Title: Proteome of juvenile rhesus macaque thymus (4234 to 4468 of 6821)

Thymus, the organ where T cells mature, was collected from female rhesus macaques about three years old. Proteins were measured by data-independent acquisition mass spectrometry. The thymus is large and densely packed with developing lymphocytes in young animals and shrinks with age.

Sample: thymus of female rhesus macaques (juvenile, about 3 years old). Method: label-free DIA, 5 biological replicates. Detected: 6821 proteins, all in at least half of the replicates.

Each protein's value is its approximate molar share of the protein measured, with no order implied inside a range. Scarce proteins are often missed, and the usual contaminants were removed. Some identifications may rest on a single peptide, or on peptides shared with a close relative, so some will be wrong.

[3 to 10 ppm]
A0A1D5Q1G9; A0A1D5Q207; A0A1D5Q3B4; A0A1D5Q460; A0A1D5Q5E9; A0A1D5Q5U3; A0A1D5Q6A8; A0A1D5Q6M5; A0A1D5Q9A9; A0A1D5QAK0; A0A1D5QB24; A0A1D5QC93; A0A1D5QCF9; A0A1D5QDD6; A0A1D5QFG0; A0A1D5QG72; A0A1D5QHU1; A0A1D5QMG5; A0A1D5QMW0; A0A1D5QPK5; A0A1D5QQV1; A0A1D5QTV7; A0A1D5QVV4; A0A1D5QWA3; A0A1D5R3P4; A0A1D5R823; A0A1D5R848; A0A1D5R9F9; A0A1D5RAL1; A0A1D5RC11.
A0A1D5RD96; A0A1D5RJM5; Complement C1q subcomponent subunit A (ADIC); Activity-dependent neuroprotector homeobox protein (ADNP); Alkylglycerone-phosphate synthase (AGPS); Agrin (AGRN); Adenylate kinase isoenzyme 5 (AK5); AP-3 complex subunit sigma-1 (AP3S1); Aprataxin (APTX); ADP ribosylation factor guanine nucleotide exchange factor 2 (ARFGEF2); Sugar phosphate phosphatase (ARMT1); cAMP-regulated phosphoprotein 19 (ARPP19); Renin receptor (ATP6AP2); BAG family molecular chaperone regulator 3 (BAG3); BAG family molecular chaperone regulator 5 (BAG5); Bridge-like lipid transfer protein family member 3A (BLTP3A); Bromodomain-containing protein 8 (BRD8); B-TFIID TATA-box binding protein associated factor 1 (BTAF1); RING-type E3 ubiquitin transferase (BTN3A1); Splicing factor Cactin (C19orf29); Complement C1s subcomponent (C1S); Vacuolar fusion protein CCZ1 homolog-like (C7orf28B); Chromobox 8 (CBX8); Translation initiation factor eIF2 assembly protein (CDC123); Cell division cycle 16 (CDC16); Cell division cycle associated 5 (CDCA5); Cadherin 3 (CDH3); tRNA-t(6)A37 methylthiotransferase (CDKAL1); Coiled-coil-helix-coiled-coil-helix domain containing 1 (CHCHD1); Choline dehydrogenase (CHDH).
Probable cytosolic iron-sulfur protein assembly protein CIAO1 (CIAO1); Cytoskeleton-associated protein 4 (CKAP4); Collagen type II alpha 1 chain (COL2A1); COMM domain containing 10 (COMMD10); Essential for reactive oxygen species protein (CYBC1); DNA damage inducible 1 homolog 1 (DDI1); ATP-dependent RNA helicase DHX29 (DHX29); Disco interacting B (DIP2B); Deoxynucleotidyltransferase terminal interacting protein 2 (DNTTIP2); Docking protein 2 (DOK2); DOP1 leucine zipper like protein B (DOP1B); Dihydropyrimidine dehydrogenase [NADP(+)] (DPYD); Dystrobrevin binding protein 1 (DTNBP1); Eukaryotic elongation factor 2 kinase (EEF2K); Selenoprotein O (EGK_03188); Integrin alpha-7 (EGK_03765); Nuclear receptor coactivator (EGK_05113); Olfactomedin-like protein 1 (EGK_06509); Alpha-aminoadipic semialdehyde dehydrogenase (EGK_06591); Ribosomal RNA-processing protein 14/surfeit locus protein 6 C-terminal domain-containing protein (EGK_07243); Frataxin, mitochondrial (EGK_07760); WD repeat-containing protein 81 (EGK_07988); RNA polymerase I and III subunit D (EGK_09196); Ras GTPase-activating protein 2 (EGK_12044); Synaptic vesicle membrane protein VAT-1-like protein-like protein (EGK_13027); Microtubule-associated protein 1B (EGK_16567); Thymus, brain and testes associated (EGK_19756); V-type proton ATPase subunit S1 (EGK_21105); Ig-like domain-containing protein (EGK_21327); von Willebrand factor A domain-containing protein 1 (EGK_21416).
Eukaryotic translation initiation factor 4E type 2 (EIF4E2); EARP and GARP complex-interacting protein 1 (EIPR1); Elongator complex protein 1 (ELP1); F6SXG0; F6TNZ1; F6U181; F6WWG3; F6YPM4; F6ZE75; F7A818; F7B1A3; F7BID8; F7C2N6; F7C564; F7DPV1; F7EBS1; F7G828; F7GBC7; F7GWN5; F7GX69; F7GXT9; F7H436; F7HI13; Constitutive coactivator of peroxisome proliferator-activated receptor gamma (FAM120B); Protein FAM210A (FAM210A); Fibulin-2 (FBLN2); Four and a half LIM domains 2 (FHL2); Glucosylceramidase (GBA1); Glucosamine-6-phosphate isomerase (GNPDA2); H9YZL0.
H9Z3K0; 2-hydroxyacyl-CoA lyase 1 (HACL1); HAUS augmin like complex subunit 5 (HAUS5); Histone deacetylase 3 (HDAC3); HEAT repeat-containing protein 1 (HEATR1); Heme oxygenase 1 (HMOX1); Huntingtin (HTT); NF-kappa-B essential modulator (IKBKG); 2-hydroxyacyl-CoA lyase 2 (ILVBL); Integrator complex subunit 9 (INTS9); Importin 9 (IPO9); Interferon regulatory factor 2-binding protein 1 (IRF2BP1); Intersectin-2 isoform 1 (ITSN2); [histone H3]-dimethyl-L-lysine(36) demethylase (KDM2A); KH RNA binding domain containing, signal transduction associated 3 (KHDRBS3); Laminin subunit gamma-2 (LAMC2); Leukocyte receptor cluster member 1 (LENG1); Galectin (LGALS8); LIM and calponin homology domains 1 (LIMCH1); Lectin, mannose binding 2 like (LMAN2L); Leiomodin-1 (LMOD1); Ubiquitin-conjugating enzyme E2 C (LOC714349); Lysophosphatidylcholine acyltransferase 1 (LPCAT1); Leucine-rich repeat and WD repeat-containing protein 1 (LRWD1); Microtubule actin crosslinking factor 1 (MACF1); MHC class I protein (Mamu-F); Serine/threonine-protein kinase MARK2 (MARK2); Myelin basic protein (MBP); Mediator of RNA polymerase II transcription subunit 21 (MED21); Methyltransferase 4, N6-adenosine (METTL4).
Mitofusin 1 (MFN1); MAGUK p55 subfamily member 7 (MPP7); Large ribosomal subunit protein mL46 (MRPL46); Small ribosomal subunit protein mS31 (MRPS31); Small ribosomal subunit protein uS9m (MRPS9); Tetrahydrofolate dehydrogenase/cyclohydrolase NAD(P)-binding domain-containing protein (MTHFD2); Interferon-induced GTP-binding protein Mx2 (MX2); NEDD4-binding protein 1 (N4BP1); N-alpha-acetyltransferase 25, NatB auxiliary subunit (NAA25); Alpha-N-acetylglucosaminidase (NAGLU); Condensin-2 complex subunit G2 (NCAPG2); Neutrophil cytosolic factor 1 (NCF1); NudE neurodevelopment protein 1 (NDE1); Mimitin, mitochondrial (NDUFAF2); Neudesin (NENF); MKI67 FHA domain-interacting nucleolar phosphoprotein (NIFK); NFKB activating protein (NKAP); Notchless protein homolog 1 (NLE1); NSL1 component of MIS12 kinetochore complex (NSL1); Nucleoporin NUP188 (NUP188); 5-oxoprolinase (OPLAH); Poly(A)-specific ribonuclease PARN (PARN); Protein RRP5 homolog (PDCD11); Peroxisomal biogenesis factor 19 (PEX19); Glucose 1,6-bisphosphate synthase (PGM2L1); PHD finger protein 3 (PHF3); Cytoplasmic phosphatidylinositol transfer protein 1 (PITPNC1); Phospholipase A and acyltransferase 4 (PLAAT4); Polyamine-modulated factor 1 isoform 2 (PMF1); Phosphatidylinositol 3,4,5-trisphosphate-dependent Rac exchanger 1 protein (PREX1).
DNA primase large subunit (PRIM2); Interferon-inducible double-stranded RNA-dependent protein kinase activator A (PRKRA); Phosphatidylinositol 3,4,5-trisphosphate 3-phosphatase and dual-specificity protein phosphatase PTEN (PTEN); Periodic tryptophan protein 1 homolog (PWP1); Periodic tryptophan protein 2 homolog (PWP2); Paxillin (PXN); Rab GTPase-activating protein 1-like (RABGAP1L); RAF proto-oncogene serine/threonine-protein kinase (RAF1); Ribonucleoprotein PTB-binding 1 (RAVER2); Putative RNA-binding protein 15B (RBM15B); Biogenesis of lysosome-related organelles complex 1 subunit 1 (RDH5); Reticulophagy regulator family member 2 (RETREG2); Replication factor C subunit 1 (RFC1); Regulatory factor X-associated protein (RFXAP); Rho-associated protein kinase (ROCK2); U3 small nucleolar RNA-interacting protein 2 (RRP9); Serum amyloid A protein (SAA4); Sex comb on midleg-like protein 1 (SCML2); Syndecan binding protein (SDCBP); Splicing factor 1 (SF1); Leucine-rich repeat protein SHOC-2 (SHOC2); Mitochondrial outer membrane protein SLC25A46 (SLC25A46); Uncharacterized protein (SLC30A1); Solute carrier organic anion transporter family member (SLCO2B1); SWI/SNF-related matrix-associated actin-dependent regulator of chromatin subfamily E member 1 (SMARCE1); Structural maintenance of chromosomes protein 6 (SMC6); Sorting nexin-15 (SNX15); protein-serine/threonine phosphatase (SSH3); non-specific serine/threonine protein kinase (STK38L); Syntaxin-binding protein 3 (STXBP3).
TATA-box binding protein associated factor 4 (TAF4); Phosphatidate cytidylyltransferase, mitochondrial (TAMM41); TBC1 domain family member 22B (TBC1D22B); Tubulin-specific chaperone E (TBCE); Transducin beta like 2 (TBL2); Transcription factor 20 (TCF20); Tyrosyl-DNA phosphodiesterase 2 (TDP2); Transforming growth factor beta-1-induced transcript 1 protein (TGFB1I1); Transmembrane protein 106B (TMEM106B); Transmembrane protein 192 (TMEM192); non-specific serine/threonine protein kinase (TNIK); tRNA (guanine(26)-N(2))-dimethyltransferase (TRMT1); Ubiquitin-like modifier-activating enzyme 7 (UBA7); F-box only protein 22 isoform a (UBE2Q2); Ubiquitin domain containing 2 (UBTD2); Vesicle transport protein USE1 (USE1); Ubiquitin carboxyl-terminal hydrolase 40 (USP40); Ubiquitin carboxyl-terminal hydrolase 8 (USP8); Vacuolar protein sorting-associated protein 51 homolog (VPS51); Vacuolar protein sorting 72 homolog (VPS72); WD repeat domain 36 (WDR36); WD repeat-containing protein 48 (WDR48); Yes1 associated transcriptional regulator (YAP1); Y-box binding protein 3 (YBX3); Zinc finger CCCH-type containing 13 (ZC3H13).